Title: Lipid changes in mouse bone marrow-derived macrophages treated with interferon-gamma

Wild-type C57BL/6J bone marrow-derived macrophages were exposed to interferon-gamma for 48 h and compared with untreated cells. Interferon-gamma is the type II interferon that classically activates macrophages toward an inflammatory, microbicidal state. Lipids were quantified by direct-infusion shotgun lipidomics.

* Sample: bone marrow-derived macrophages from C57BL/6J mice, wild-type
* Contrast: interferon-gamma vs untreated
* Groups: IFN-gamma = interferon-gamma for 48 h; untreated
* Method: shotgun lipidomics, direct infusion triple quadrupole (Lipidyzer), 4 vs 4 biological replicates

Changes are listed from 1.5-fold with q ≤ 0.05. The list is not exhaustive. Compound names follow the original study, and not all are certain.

Of 537 compounds compared, 270 were higher and 3 lower in “IFN-gamma” than in “untreated”.

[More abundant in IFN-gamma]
compound	factor	same direction in
CE 20:1	10-fold	4/4
TG 22:6_33:1	9.1-fold	4/4
TG 14:0_35:2	8.7-fold	4/4
CE 20:2	8.4-fold	4/4
CE 22:4	6.2-fold	4/4
TG 14:0_33:1	6-fold	4/4
CE 18:1	5.9-fold	4/4
TG 16:0_33:2	5.7-fold	4/4
CE 22:5	5.7-fold	4/4
TG 18:1_31:1	5.6-fold	4/4
TG 16:0_31:1	5.4-fold	4/4
TG 14:0_35:1	5.2-fold	4/4
TG 16:0_35:2	5-fold	4/4
TG 18:1_33:1	4.8-fold	4/4
TG 16:0_33:1	4.6-fold	4/4
CE 20:3	4.5-fold	4/4
CE 14:0	4.4-fold	4/4
TG 16:1_35:2	4.3-fold	4/4
TG 18:1_29:0	4.2-fold	4/4
TG 18:1_31:0	4.2-fold	4/4
TG 16:1_33:1	4.1-fold	4/4
CE 18:0	4-fold	4/4
TG 18:1_37:4	3.8-fold	4/4
TG 18:1_37:3	3.8-fold	4/4
TG 14:0_33:0	3.5-fold	4/4
TG 16:0_37:3	3.5-fold	4/4
TG 16:0_39:1	3.4-fold	4/4
TG 14:0_38:2	3.4-fold	4/4
TG 16:0_35:1	3.4-fold	4/4
TG 18:0_33:1	3.3-fold	4/4
TG 16:0_31:0	3.3-fold	4/4
TG 16:0_37:2	3.3-fold	4/4
TG 18:1_33:0	3.2-fold	4/4
TG 15:0_32:1	3.1-fold	4/4
TG 22:5_36:1	3.1-fold	4/4
TG 18:1_40:1	3.1-fold	4/4
TG 18:1_30:1	3.1-fold	4/4
TG 18:1_40:5	3.1-fold	4/4
TG 15:0_34:2	3-fold	4/4
CE 15:0	3-fold	4/4
HexCer 18:1;O2/16:0	2.9-fold	4/4
TG 15:0_34:1	2.9-fold	4/4
TG 22:4_34:1	2.9-fold	4/4
TG 14:0_36:2	2.9-fold	4/4
TG 15:0_36:2	2.9-fold	4/4
CE 17:0	2.9-fold	4/4
TG 14:0_34:2	2.8-fold	4/4
TG 16:1_35:1	2.8-fold	4/4
TG 18:1_40:4	2.8-fold	4/4
TG 18:1_32:2	2.8-fold	4/4
TG 18:0_40:6	2.8-fold	4/4
TG 20:1_32:1	2.8-fold	4/4
TG 18:1_35:1	2.7-fold	4/4
TG 22:5_32:1	2.7-fold	4/4
CE 22:2	2.7-fold	4/4
TG 22:6_36:1	2.7-fold	4/4
TG 20:1_30:0	2.7-fold	4/4
TG 14:0_32:1	2.7-fold	4/4
TG 18:1_40:6	2.7-fold	4/4
TG 22:6_34:1	2.7-fold	4/4
TG 16:0_33:0	2.7-fold	4/4
TG 16:1_31:0	2.6-fold	4/4
TG 18:0_31:0	2.6-fold	4/4
TG 18:1_40:2	2.6-fold	4/4
TG 16:0_40:2	2.6-fold	4/4
TG 15:0_40:7	2.6-fold	4/4
TG 15:0_36:1	2.5-fold	4/4
TG 22:5_36:2	2.5-fold	4/4
TG 16:0_30:1	2.5-fold	4/4
TG 22:5_34:1	2.5-fold	4/4
TG 16:0_37:1	2.5-fold	4/4
TG 14:0_34:1	2.5-fold	4/4
TG 18:1_40:7	2.5-fold	4/4
TG 18:1_37:1	2.5-fold	4/4
TG 18:1_38:5	2.4-fold	4/4
TG 18:1_37:2	2.4-fold	4/4
TG 22:6_32:1	2.4-fold	4/4
TG 16:0_35:0	2.4-fold	4/4
TG 18:1_32:1	2.4-fold	4/4
TG 22:6_32:0	2.4-fold	4/4
TG 18:1_38:6	2.4-fold	4/4
TG 22:6_36:2	2.4-fold	4/4
CE 20:0	2.4-fold	4/4
TG 16:0_36:7	2.4-fold	4/4
TG 18:1_36:3	2.4-fold	4/4
TG 18:1_38:4	2.4-fold	4/4
TG 18:1_30:0	2.4-fold	4/4
TG 18:1_35:0	2.3-fold	4/4
TG 18:2_32:1	2.3-fold	4/4
TG 16:1_32:1	2.3-fold	4/4
TG 16:0_40:6	2.3-fold	4/4
TG 22:5_34:0	2.3-fold	4/4
TG 18:1_34:6	2.3-fold	4/4
TG 16:1_33:0	2.3-fold	4/4
TG 16:0_40:4	2.3-fold	4/4
TG 16:0_40:7	2.3-fold	4/4
TG 20:4_36:1	2.3-fold	4/4
TG 15:0_32:0	2.3-fold	4/4
TG 16:0_32:2	2.3-fold	4/4
TG 16:0_40:5	2.3-fold	4/4
HexCer with a 26:0 acyl chain	2.3-fold	4/4
TG 22:5_32:0	2.2-fold	4/4
TG 16:0_38:5	2.2-fold	4/4
TG 18:2_34:2	2.2-fold	4/4
CE 22:6	2.2-fold	4/4
CE 16:1	2.2-fold	4/4
Cer 18:1;O2/16:0	2.2-fold	4/4
HexCer with a 24:1 acyl chain	2.2-fold	4/4
CE 20:5	2.2-fold	4/4
TG 18:1_34:2	2.2-fold	4/4
TG 16:0_36:3	2.2-fold	4/4
TG 14:0_30:0	2.2-fold	4/4
TG 20:1_34:2	2.2-fold	4/4
TG 20:4_34:1	2.2-fold	4/4
TG 18:1_37:0	2.2-fold	4/4
TG 16:0_38:6	2.2-fold	4/4
TG 20:3_36:2	2.2-fold	4/4
TG 20:1_36:3	2.2-fold	4/4
TG 18:2_36:2	2.2-fold	4/4
TG 16:0_36:4	2.2-fold	4/4
TG 16:0_37:0	2.2-fold	4/4
TG 18:1_38:7	2.1-fold	4/4
TG 17:0_32:1	2.1-fold	4/4
TG 20:1_36:2	2.1-fold	4/4
TG 22:6_34:0	2.1-fold	4/4
TG 16:1_38:2	2.1-fold	4/4
TG 16:1_34:2	2.1-fold	4/4
TG 20:1_34:1	2.1-fold	4/4
TG 18:1_38:0	2.1-fold	4/4
TG 16:0_40:3	2.1-fold	4/4
TG 18:1_34:3	2.1-fold	4/4
TG 17:0_34:1	2.1-fold	4/4
TG 16:1_30:0	2.1-fold	4/4
TG 18:1_36:4	2.1-fold	4/4
TG 22:6_34:2	2.1-fold	4/4
TG 14:0_32:0	2.1-fold	4/4
TG 15:0_34:0	2.1-fold	4/4
TG 16:1_36:2	2.1-fold	4/4
TG 17:0_34:2	2.1-fold	4/4
TG 14:0_36:1	2-fold	4/4
LPE 20:4	2-fold	4/4
TG 20:2_32:1	2-fold	4/4
TG 16:0_32:1	2-fold	4/4
HexCer with a 24:0 acyl chain	2-fold	4/4
TG 18:1_38:2	2-fold	4/4
TG 16:0_40:1	2-fold	4/4
TG 16:0_34:2	2-fold	4/4
PE 17:0/20:4	2-fold	4/4
TG 22:4_34:0	2-fold	4/4
TG 18:2_34:1	2-fold	4/4
TG 16:0_38:4	2-fold	4/4
TG 18:0_33:0	2-fold	4/4
TG 20:3_34:1	2-fold	4/4
TG 18:1_36:2	2-fold	4/4
CE 16:0	2-fold	4/4
TG 16:0_30:0	2-fold	4/4
TG 20:2_36:2	2-fold	4/4
TG 18:0_38:5	2-fold	4/4
PE O-16:0/22:6	1.9-fold	4/4
TG 16:1_34:1	1.9-fold	4/4
PE 18:0/22:4	1.9-fold	4/4
TG 16:1_38:3	1.9-fold	4/4
TG 16:0_38:2	1.9-fold	4/4
TG 18:0_35:1	1.9-fold	4/4
TG 20:4_36:2	1.9-fold	4/4
TG 16:0_36:2	1.9-fold	4/4
PC 18:0/20:0	1.9-fold	4/4
Cer 18:0;O2/16:0	1.9-fold	4/4
TG 18:0_38:6	1.9-fold	4/4
TG 18:1_34:1	1.9-fold	4/4
PC 15:0/16:1	1.9-fold	4/4
TG 18:0_38:4	1.9-fold	4/4
TG 18:1_38:3	1.9-fold	4/4
PC 17:0/16:1	1.9-fold	4/4
TG 20:4_34:0	1.9-fold	4/4
TG 18:0_36:3	1.9-fold	4/4
TG 18:0_36:4	1.9-fold	4/4
PE 16:0/22:6	1.8-fold	4/4
DG 20:0_20:0	1.8-fold	4/4
PC 18:1/20:5	1.8-fold	3/3
TG 20:1_32:0	1.8-fold	4/4
TG 20:2_34:1	1.8-fold	4/4
Cer 18:1;O2/22:1	1.8-fold	4/4
TG 17:0_36:2	1.8-fold	4/4
PE 18:0/20:4	1.8-fold	4/4
TG 12:0_26:0	1.8-fold	4/4
TG 17:0_36:1	1.8-fold	4/4
Cer 18:0;O2/24:1	1.8-fold	4/4
PE O-18:0/22:6	1.8-fold	4/4
PC 18:0/12:0	1.8-fold	4/4
TG 16:1_36:7	1.8-fold	4/4
TG 20:2_32:0	1.8-fold	4/4
TG 20:4_32:0	1.8-fold	4/4
TG 14:0_34:0	1.8-fold	4/4
TG 18:2_36:1	1.8-fold	4/4
PE O-18:0/18:2	1.8-fold	4/4
PE 16:0/20:4	1.7-fold	4/4
TG 20:3_36:1	1.7-fold	4/4
PC 15:0/18:1	1.7-fold	4/4
PE 18:0/22:6	1.7-fold	4/4
TG 16:1_32:0	1.7-fold	4/4
TG 18:2_32:0	1.7-fold	4/4
PC 14:0/18:2	1.7-fold	4/4
PC 14:0/20:4	1.7-fold	4/4
TG 17:0_30:0	1.7-fold	4/4
PC 16:0/14:1	1.7-fold	4/4
TG 17:0_32:0	1.7-fold	4/4
PE 18:0/18:2	1.7-fold	4/4
TG 20:3_32:0	1.7-fold	4/4
TG 16:0_38:3	1.7-fold	4/4
HexCer with a 22:1 acyl chain	1.7-fold	4/4
PE 18:1/22:4	1.7-fold	4/4
TG 18:1_32:0	1.7-fold	4/4
TG 18:0_32:1	1.7-fold	4/4
PE 16:0/18:2	1.7-fold	4/4
PE O-18:0/22:4	1.7-fold	4/4
Cer 18:1;O2/24:1	1.7-fold	4/4
PE 14:0/20:4	1.7-fold	4/4
CE 18:2	1.7-fold	4/4
HexCer with a 26:1 acyl chain	1.7-fold	4/4
HexCer with a 22:0 acyl chain	1.7-fold	4/4
PE P-16:0/22:6	1.7-fold	4/4
TG 17:0_34:0	1.7-fold	4/4
PE P-18:1/22:6	1.7-fold	4/4
TG 18:0_32:2	1.6-fold	4/4
LPC 20:4	1.6-fold	3/3
TG 18:0_30:0	1.6-fold	4/4
PE O-18:0/20:4	1.6-fold	4/4
PC 14:0/18:1	1.6-fold	4/4
PE O-16:0/22:4	1.6-fold	4/4
FA 15:0	1.6-fold	4/4
PE 18:1/20:4	1.6-fold	4/4
TG 20:4_38:4	1.6-fold	4/4
TG 16:0_34:1	1.6-fold	4/4
PE 16:0/22:4	1.6-fold	4/4
PE 18:1/22:6	1.6-fold	4/4
TG 14:1_36:1	1.6-fold	4/4
PE 17:0/22:5	1.6-fold	4/4
TG 14:0_36:0	1.6-fold	4/4
TG 18:0_34:3	1.6-fold	2/2
TG 18:1_36:1	1.6-fold	4/4
Cer 18:1;O2/20:0	1.6-fold	4/4
TG 16:1_36:1	1.6-fold	4/4
PE 18:0/14:1	1.6-fold	4/4
PE 18:0/18:3	1.6-fold	4/4
TG 18:2_35:2	1.6-fold	4/4
Cer 18:0;O2/24:0	1.6-fold	4/4
TG 18:2_34:0	1.6-fold	4/4
Cer 18:1;O2/24:0	1.6-fold	4/4
PC 17:0/18:1	1.6-fold	4/4
PE 17:0/22:6	1.6-fold	4/4
TG 18:0_34:2	1.6-fold	4/4
Cer 18:1;O2/22:0	1.6-fold	4/4
TG 16:0_38:0	1.6-fold	4/4
DG 16:0_20:4	1.6-fold	4/4
TG 20:1_36:1	1.5-fold	4/4
PE 18:0/22:2	1.5-fold	4/4
PE 18:2/16:1	1.5-fold	4/4
PE 18:1/18:2	1.5-fold	4/4
PE P-18:0/22:6	1.5-fold	4/4
TG 20:1_34:0	1.5-fold	4/4
PE 17:0/16:1	1.5-fold	4/4
TG 20:4_36:0	1.5-fold	4/4
PE 18:0/18:0	1.5-fold	4/4
HexCer 18:1;O2/18:0	1.5-fold	4/4
FA 22:5	1.5-fold	4/4
PC 18:1/18:2	1.5-fold	4/4

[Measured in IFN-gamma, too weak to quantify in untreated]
name	replicates detected
PC 17:0/18:2	4/4
PE 16:0/18:3	4/4
CE 22:1	4/4

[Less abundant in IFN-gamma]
compound	factor	same direction in
PE P-16:0/16:0	1.8-fold	4/4
LPC 18:0	1.7-fold	4/4
TG 20:5_36:2	1.5-fold	4/4

Cholesteryl esters such as CE 20:1, CE 20:2 and CE 18:1 rise among the strongest changes, alongside many triacylglycerols, indicating storage of cholesterol and fatty acids in neutral lipid form. Decreases are few. Triacylglycerol names such as TG 16:0_33:1 give one identified acyl chain plus the summed composition of the other two.